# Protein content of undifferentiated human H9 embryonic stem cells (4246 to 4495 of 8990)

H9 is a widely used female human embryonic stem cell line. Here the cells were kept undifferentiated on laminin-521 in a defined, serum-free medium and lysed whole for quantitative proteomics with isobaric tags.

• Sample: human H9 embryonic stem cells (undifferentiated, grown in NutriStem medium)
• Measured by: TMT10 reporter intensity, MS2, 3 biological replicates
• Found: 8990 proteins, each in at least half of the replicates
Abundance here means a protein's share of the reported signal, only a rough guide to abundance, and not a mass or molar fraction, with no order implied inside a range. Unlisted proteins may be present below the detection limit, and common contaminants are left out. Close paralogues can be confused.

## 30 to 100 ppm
• ACAA1
• ACAD11
• ACBD5
• ACBD7
• ACSF2
• ACSL1
• ACTR5
• ADPRS
• ANP32E
• AP4E1
• APIP
• ARHGEF17
• ARHGEF5
• ARL8B
• ARMC10
• ATOX1
• ATP1B1
• ATP6V0A2
• AUH
• BCKDK
• C1orf122
• CA2
• CALCOCO1
• CAMKV
• CARHSP1
• CCDC51
• CCDC9
• CCNL2
• CD320
• CD46
• CDC25A
• CDC42EP4
• CDKN2AIPNL
• CEP170B
• CEP41
• CEP78
• CERS6/CERS5
• CHD6
• CHMP3
• CLASRP
• COL11A1
• COMMD2
• COMT
• COQ3
• COX7A2
• CPPED1
• CPT1A
• CREB1
• CRYAB
• CUL7
• CWC15
• CYB5R1
• CYFIP2
• DCLK1
• DCTN6
• DCTPP1
• DGKA
• DNAJB14
• DOCK11
• DOCK5
• DPCD
• DPH1
• DTL
• DTNBP1
• DUSP12
• DUSP23
• DZIP3
• EDIL3
• ELOVL5
• EMC2
• EPG5
• ERCC5
• ERICH1
• ERICH5
• ERLEC1
• EXOSC5
• EYA3
• FAHD1
• FAM76B
• FAT3
• FBXO28
• FERMT1
• FHL3
• FILIP1L
• FKBP7
• FOXO1
• GAA
• GALE
• GATM
• GDAP2
• GLIPR2
• GNG5
• GOSR1
• GRB10
• GTF2H3
• GTPBP2
• H0YC42 (Tumor protein D52)
• HABP4
• HAUS8
• HDGFL3
• HIKESHI
• HIRIP3
• HMG20A
• HMGXB4
• HPS3
• HSPA13
• IKBKB
• KDM2A
• KNSTRN
• KTI12
• LAMP2
• LCK
• LOX
• LRG1
• LRP4
• MAEA
• MAP4K5
• MASTL
• MCCC1
• MECR
• MIEN1
• MIER1
• MMAB
• MOB3A
• MPP2
• MRPL32
• MRPL51
• MRPL52
• MRPS17
• MRPS18A
• MT1X
• MXRA5
• NCS1
• NDUFA11
• NDUFA13
• NEU1
• NFKB1
• NGLY1
• NHEJ1
• NHSL3
• NIPSNAP3A
• NUDT4
• NUMB
• OFD1
• PAXX
• PDE4DIP
• PHRF1
• PIGG
• PLEKHG3
• PLEKHM2
• POLE2
• PPM1F
• PPP1R12C
• PPP1R2/PPP1R2B
• PRKG1
• PRPS2
• PRTFDC1
• PTGIS
• PTMS
• PTP4A1
• PTRHD1
• QPCTL
• QSOX1
• RAB12
• RAB25
• RAB8B
• RAD51AP1
• RANBP9
• RAVER2
• RBM38/RBM24
• RBMS1
• RHOT1
• RIC8B
• RRM2B
• RTN1
• RTN4IP1
• SAMD1
• SAMD4B
• SARM1
• SBF1
• SCFD2
• SDK2
• SESTD1
• SHOC2
• SIX4
• SLC20A2
• SLC25A20
• SLC30A1
• SLC7A5
• SMAD5
• SMNDC1
• SNIP1
• SOAT1
• SORBS1
• SOWAHC
• SP1
• SPAST
• SQSTM1
• STAT6
• STEEP1
• STIM1
• STON1
• STX3
• SUFU
• SUN2
• SURF2
• SV2A
• SYNJ2
• TANGO6
• TBC1D10B
• TDRP
• TERF2
• TIMM10
• TIMM8A
• TJAP1
• TLK1
• TMEFF1
• TMEM132A
• TMEM87A
• TOM1
• TOR1B
• TPRN
• TRABD
• TRAPPC9
• TRIM59
• TRMT2A
• TTC21B
• TTC5
• TUBA1B
• TYMS
• UBAP1
• UBE2G2
• UBXN6
• UIMC1
• UNC13B
• UTP3
• VANGL2
• VKORC1
• VPS35L
• WDFY3
• WDR7
• WDR77
• WEE1
• XIAP
• YRDC
• ZDHHC17
• ZHX2
• ZMIZ1
• ZNF24
• ZNF512B